## FAA_hydrolase domain-containing protein (LOC100775700), Glycine max [A0A0R0J7Q6]

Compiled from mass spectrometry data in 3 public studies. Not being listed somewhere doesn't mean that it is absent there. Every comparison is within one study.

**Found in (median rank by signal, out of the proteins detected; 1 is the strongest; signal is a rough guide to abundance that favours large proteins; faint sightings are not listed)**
alternative protein food; #1400 of 4300 (1 study)
radicle; #1500 of 3100 (1 study)
root; #2000 of 5500 (1 study)